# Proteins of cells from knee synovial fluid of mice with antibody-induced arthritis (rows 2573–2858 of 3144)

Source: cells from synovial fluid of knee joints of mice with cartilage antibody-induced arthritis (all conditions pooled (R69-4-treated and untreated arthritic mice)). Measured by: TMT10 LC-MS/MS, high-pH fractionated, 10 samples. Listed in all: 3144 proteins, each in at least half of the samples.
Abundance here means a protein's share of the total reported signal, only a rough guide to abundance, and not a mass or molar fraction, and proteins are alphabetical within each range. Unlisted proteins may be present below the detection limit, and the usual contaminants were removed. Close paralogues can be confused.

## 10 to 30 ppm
1810009A15Rik, Uncharacterized protein C11orf98 homolog
Aatk, Serine/threonine-protein kinase LMTK1
Abcd2, ATP-binding cassette sub-family D member 2
Abhd5, 1-acylglycerol-3-phosphate O-acyltransferase ABHD5
Acaca, Acetyl-CoA carboxylase 1
Acp2, Lysosomal acid phosphatase
Add2, Beta-adducin
Adprm, Manganese-dependent ADP-ribose/CDP-alcohol diphosphatase
Ahcyl2, Putative adenosylhomocysteinase 3
Amy1, Alpha-amylase 1
Aoah, Acyloxyacyl hydrolase
Arfgef1, Brefeldin A-inhibited guanine nucleotide-exchange protein 1
Arg2, Arginase-2, mitochondrial
Arid1a, AT-rich interactive domain-containing protein 1A
Atad2b, ATPase family, AAA domain containing 2B
Ate1, Arginyl-tRNA--protein transferase 1
Atp11c, Phospholipid-transporting ATPase 11C
Atp1b1, Sodium/potassium-transporting ATPase subunit beta-1
Atp5mk, ATP synthase F(0) complex subunit k, mitochondrial
Bcl10, B-cell lymphoma/leukemia 10
Bet1, BET1 homolog
Birc6, Dual E2 ubiquitin-conjugating enzyme/E3 ubiquitin-protein ligase BIRC6
Brcc3, Lys-63-specific deubiquitinase BRCC36
Brd4, Bromodomain-containing protein 4
C2, Complement C2
Cars1, Cysteine--tRNA ligase, cytoplasmic
Ccdc12, Coiled-coil domain-containing protein 12
Ccdc25, Coiled-coil domain-containing protein 25
Ccl6, C-C motif chemokine 6
Cdipt, CDP-diacylglycerol--inositol 3-phosphatidyltransferase
Cdkn2aip, CDKN2A-interacting protein
Cenpc, Centromere protein C
Cep170, Centrosomal protein of 170 kDa
Cfap20, Cilia- and flagella-associated protein 20
Cfhr1, Complement factor H-related 1
Cgas, Cyclic GMP-AMP synthase
Chit1, Chitotriosidase-1
Chlsn, Cholesin
Ciao2a, Cytosolic iron-sulfur assembly component 2A
Cilp, Cartilage intermediate layer protein 1
Clptm1, Putative lipid scramblase CLPTM1
Cnot9, CCR4-NOT transcription complex subunit 9
Coasy, Bifunctional coenzyme A synthase
Cog7, Conserved oligomeric Golgi complex subunit 7
Col6a3, Type VI collagen alpha 3 subunit
Commd8, COMM domain-containing protein 8
Cops7b, COP9 signalosome complex subunit 7b
Cr1l, Complement component receptor 1-like protein
Ctage5, Melanoma inhibitory activity protein 2
Cul2, Cullin-2
Cwc15, Spliceosome-associated protein CWC15 homolog
Cwc27, Spliceosome-associated protein CWC27 homolog
Daglb, Diacylglycerol lipase-beta
Ddt, D-dopachrome decarboxylase
Dennd4b, DENN domain-containing protein 4B
Dhdh, Trans-1,2-dihydrobenzene-1,2-diol dehydrogenase
Dhrs4, Dehydrogenase/reductase SDR family member 4
Dhx29, ATP-dependent RNA helicase DHX29
Dhx58, ATP-dependent RNA helicase DHX58
Dkc1, H/ACA ribonucleoprotein complex subunit DKC1
Dnase2, Deoxyribonuclease-2-alpha
Drap1, Dr1-associated corepressor
Dusp3, Dual specificity protein phosphatase 3
Eif4g3, Eukaryotic translation initiation factor 4 gamma 3
Emc2, ER membrane protein complex subunit 2
Epn1/Epn3, Epsin-1
Eps8, Epidermal growth factor receptor kinase substrate 8
Erbin, Erbin
Erlin1, Erlin-1
Evl, Ena/VASP-like protein
Exoc3, Exocyst complex component 3
F630007L15Rik, Envelope protein
Faf1, FAS-associated factor 1
Fam133b, Protein FAM133B
Far1, Fatty acyl-CoA reductase 1
Fbxo22, F-box only protein 22
Fcgr4, Low affinity immunoglobulin gamma Fc region receptor III-A
Fkbp8, Peptidyl-prolyl cis-trans isomerase FKBP8
Fmnl2, Formin-like protein 2
Fn3krp, Ketosamine-3-kinase
Gabpa, GA-binding protein alpha chain
Gas7, Growth arrest-specific protein 7
Gatad2a, Transcriptional repressor p66 alpha
Gcnt2, Glucosaminyl (N-acetyl) transferase 2 (I blood group)
Gga3, ADP-ribosylation factor-binding protein GGA3
Ggps1, Geranylgeranyl pyrophosphate synthase
Ggt5, Glutathione hydrolase 5 proenzyme
Gmppa, Mannose-1-phosphate guanylyltransferase regulatory subunit alpha
Golgb1, Golgin B1
Gosr2, Golgi SNAP receptor complex member 2
Gss, Glutathione synthetase
Gvin1, Interferon-induced very large GTPase 1
Gvin3, Interferon-induced very large GTPase 1
HC, MAb 31C6 heavy chain
Hcar2, Hydroxycarboxylic acid receptor 2
Hgfac, Hepatocyte growth factor activator serine protease
Hgs, Hepatocyte growth factor-regulated tyrosine kinase substrate
Hsdl2, Hydroxysteroid dehydrogenase-like protein 2
Htatsf1, 17S U2 SnRNP complex component HTATSF1
Idua, Alpha-L-iduronidase
Igfals, Insulin-like growth factor-binding protein complex acid labile subunit
Ighv4-1, Immunoglobulin heavy variable 4-1
Igkv10-95, Ig kappa chain V-V region HP 93G7
Igkv4-57, Immunoglobulin kappa variable 4-57
Igsf6, Immunoglobulin superfamily member 6
Ik, Protein Red
Ikbkg, NF-kappa-B essential modulator
Inpp5b, Type II inositol 1,4,5-trisphosphate 5-phosphatase
Itga4, Integrin alpha-4
Itgb3, Integrin beta-3
Jagn1, Protein jagunal homolog 1
Kdelr1, ER lumen protein-retaining receptor 1
Kif1b, Kinesin-like protein KIF1B
Klc4, Kinesin light chain 4
Lamtor5, Ragulator complex protein LAMTOR5
Lancl1, Glutathione S-transferase LANCL1
Larp4b, La-related protein 4B
Lemd3, Inner nuclear membrane protein Man1
Lig1, DNA ligase 1
Lipg, Endothelial lipase
Lnpk, Endoplasmic reticulum junction formation protein lunapark
Lpcat3, Lysophospholipid acyltransferase 5
Lrpprc, Leucine-rich PPR motif-containing protein, mitochondrial
Lsm3, U6 snRNA-associated Sm-like protein LSm3
Ly75, Lymphocyte antigen 75
Mafg, Transcription factor MafG
Map4k2, Mitogen-activated protein kinase kinase kinase kinase 2
Mast3, Microtubule-associated serine/threonine-protein kinase 3
Mdp1, Magnesium-dependent phosphatase 1
Mecp2, Methyl-CpG-binding protein 2
Micu1, Calcium uptake protein 1, mitochondrial
Mogat2, 2-acylglycerol O-acyltransferase 2
Mon2, Protein MON2 homolog
Mpi, Mannose-6-phosphate isomerase
Mri1, Methylthioribose-1-phosphate isomerase
Mroh1, Maestro heat-like repeat-containing protein family member 1
Mtm1, Myotubularin
Mtmr9, Myotubularin-related protein 9
Myd88, Myeloid differentiation primary response protein MyD88
Myl12a, Myosin, light chain 12A, regulatory, non-sarcomeric
Naa10, N-alpha-acetyltransferase 11
Nae1, NEDD8-activating enzyme E1 regulatory subunit
Naglu, Alpha-N-acetylglucosaminidase
Napg, Gamma-soluble NSF attachment protein
Nat2, Arylamine N-acetyltransferase 2
Ncaph, Condensin complex subunit 2
Ncbp2, Nuclear cap-binding protein subunit 2
Ndufb6, NADH dehydrogenase [ubiquinone] 1 beta subcomplex subunit 6
Ndufb7, NADH dehydrogenase [ubiquinone] 1 beta subcomplex subunit 7
Ndufb8, NADH dehydrogenase [ubiquinone] 1 beta subcomplex subunit 8, mitochondrial
Ndufs3, NADH dehydrogenase [ubiquinone] iron-sulfur protein 3, mitochondrial
Ndufv1, NADH dehydrogenase [ubiquinone] flavoprotein 1, mitochondrial
Nelfa, Negative elongation factor A
Nemp1, Nuclear envelope integral membrane protein 1
Nfatc1, Nuclear factor of activated T-cells, cytoplasmic 1
Nfyb, Nuclear transcription factor Y subunit beta
Nhej1, Non-homologous end-joining factor 1
Nit1, Deaminated glutathione amidase
Nosip, Nitric oxide synthase-interacting protein
Npl, N-acetylneuraminate lyase
Nsrp1, Nuclear speckle splicing regulatory protein 1
Nt5dc1, 5'-nucleotidase domain-containing protein 1
Nubp1, Cytosolic Fe-S cluster assembly factor NUBP1
Nup107, Nuclear pore complex protein Nup107
Nxn, Nucleoredoxin
Oga, Protein O-GlcNAcase
Opa1, Dynamin-like GTPase OPA1, mitochondrial
Paf1, RNA polymerase II-associated factor 1 homolog
Pcif1, mRNA (2'-O-methyladenosine-N(6)-)-methyltransferase
Pclo, Protein piccolo
Pcyox1l, Prenylcysteine oxidase 1-like
Pdhx, Pyruvate dehydrogenase protein X component, mitochondrial
Pdk3, [Pyruvate dehydrogenase (acetyl-transferring)] kinase isozyme 3, mitochondrial
Pdzd2, PDZ domain-containing protein 2
Pea15, Astrocytic phosphoprotein PEA-15
Phkb, Phosphorylase b kinase regulatory subunit beta
Phkg2, Phosphorylase b kinase gamma catalytic chain, liver/testis isoform
Pi4ka, Phosphatidylinositol 4-kinase alpha
Pigk, GPI-anchor transamidase
Pigs, GPI-anchor transamidase component PIGS
Pigu, GPI-anchor transamidase component PIGU
Pip4k2c, Phosphatidylinositol 5-phosphate 4-kinase type-2 gamma
Pitpnm1, Membrane-associated phosphatidylinositol transfer protein 1
Pitrm1, Presequence protease, mitochondrial
Plod1, Procollagen-lysine,2-oxoglutarate 5-dioxygenase 1
Plxnc1, Plexin-C1
Pml, Protein PML
Polr2h, DNA-directed RNA polymerases I, II, and III subunit RPABC3
Ppp1cc, Serine/threonine-protein phosphatase PP1-gamma catalytic subunit
Ppp1r8, Nuclear inhibitor of protein phosphatase 1
Prkar2a, cAMP-dependent protein kinase type II-alpha regulatory subunit
Prkrip1, PRKR-interacting protein 1
Prpf3, U4/U6 small nuclear ribonucleoprotein Prp3
Prps2, Ribose-phosphate pyrophosphokinase 2
Prpsap2, Phosphoribosyl pyrophosphate synthase-associated protein 2
Prune1, Exopolyphosphatase PRUNE1
Psmg1, Proteasome assembly chaperone 1
Ptpn2, Tyrosine-protein phosphatase non-receptor type 2
Ptpn7, Tyrosine-protein phosphatase non-receptor type 7
Ptrh2, Peptidyl-tRNA hydrolase 2, mitochondrial
Ptrhd1, Putative peptidyl-tRNA hydrolase PTRHD1
Pwp1, Periodic tryptophan protein 1 homolog
Pxylp1, 2-phosphoxylose phosphatase 1
QNG1, Queuosine 5'-phosphate N-glycosylase/hydrolase
Rabep2, Rab GTPase-binding effector protein 2
Rabif, Guanine nucleotide exchange factor MSS4
Ralgapb, Ral GTPase-activating protein subunit beta
Rasa3, Ras GTPase-activating protein 3
Raver1, Ribonucleoprotein PTB-binding 1
Rbbp5, Retinoblastoma-binding protein 5
Rbks, Ribokinase
Rbm22, Pre-mRNA-splicing factor RBM22
Rbm42, RNA-binding protein 42
Rbm7, RNA-binding protein 7
Rer1, Protein RER1
Rhbdf2, Inactive rhomboid protein 2
Rida, 2-iminobutanoate/2-iminopropanoate deaminase
Rsf1, Remodeling and spacing factor 1
Saa3, Serum amyloid A-3 protein
Sbf1, Myotubularin-related protein 5
Scaf4/Scaf8, SR-related and CTD-associated factor 4
Scpep1, Retinoid-inducible serine carboxypeptidase
Selplg, P-selectin glycoprotein ligand 1
Serpine2, Glia-derived nexin
Sidt2, SID1 transmembrane family member 2
Sirt7, NAD-dependent protein deacetylase sirtuin-7
Slc25a10, Mitochondrial dicarboxylate carrier
Slc2a6, Solute carrier family 2, facilitated glucose transporter member 6
Slc35a4
Slc37a2, Glucose-6-phosphate exchanger SLC37A2
Slmap, Sarcolemmal membrane-associated protein
Smad2, Mothers against decapentaplegic homolog 2
Smap1, Stromal membrane-associated protein 1
Smarcd2, SWI/SNF-related matrix-associated actin-dependent regulator of chromatin subfamily D member 2
Smarce1, SWI/SNF-related matrix-associated actin-dependent regulator of chromatin subfamily E member 1
Snap29, Synaptosomal-associated protein 29
Sod3, Extracellular superoxide dismutase [Cu-Zn]
Sp140, Sp140 nuclear body protein
Sphk2, Sphingosine kinase 2
Spin1/Spin2c, Spindlin-1
Sra1, Steroid receptor RNA activator 1
Srp19, Signal recognition particle 19 kDa protein
Srsf11, Serine and arginine-rich splicing factor 11
Srsf9, Serine/arginine-rich splicing factor 9
Ssbp1, Single-stranded DNA-binding protein, mitochondrial
Stambp, STAM-binding protein
Strip1, Striatin-interacting protein 1
Stx4, Syntaxin-4
Syngr2, Synaptogyrin-2
Sytl1, Synaptotagmin-like protein 1
Tbce, Tubulin-specific chaperone E
Thoc6, THO complex subunit 6 homolog
Thumpd1, THUMP domain-containing protein 1
Timp1, Metalloproteinase inhibitor 1
Tmem120a, Transmembrane protein 120A
Tmsb10, Thymosin beta-10
Tmsb15l, Thymosin beta 15b like
Tomm40, Mitochondrial import receptor subunit TOM40 homolog
Tprg1l, Tumor protein p63-regulated gene 1-like protein
Tprkb, EKC/KEOPS complex subunit Tprkb
Tradd, Tumor necrosis factor receptor type 1-associated DEATH domain protein
Trappc11, Trafficking protein particle complex subunit 11
Trappc13, Trafficking protein particle complex subunit 13
Trem3, Triggering receptor expressed on myeloid cells 3
Trim12a, Tripartite motif-containing protein 12A
Tsnax, Translin-associated protein X
Ttll12, Tubulin--tyrosine ligase-like protein 12
Tut7, Terminal uridylyltransferase 7
Ube2b/Ube2a, Ubiquitin-conjugating enzyme E2 B
Ube2g1, Ubiquitin-conjugating enzyme E2 G1
Ubqln2, Ubiquilin-2
Usp47, Ubiquitin carboxyl-terminal hydrolase 47
Vcf1, VCP nuclear cofactor family member 1
Vipas39, Spermatogenesis-defective protein 39 homolog
Vps18, Vacuolar protein sorting-associated protein 18 homolog
Vps26c, Vacuolar protein sorting-associated protein 26C
Vps28, Vacuolar protein sorting-associated protein 28 homolog
Vta1, Vacuolar protein sorting-associated protein VTA1 homolog
Wapl, Wings apart-like protein homolog
Washc2, WASH complex subunit 2
Wdr33, pre-mRNA 3' end processing protein WDR33
Wdr37, WD repeat-containing protein 37
Wwp2, NEDD4-like E3 ubiquitin-protein ligase WWP2
Xrn2, 5'-3' exoribonuclease 2
Zc3h15, Zinc finger CCCH domain-containing protein 15
Zc3h4, Zinc finger CCCH domain-containing protein 4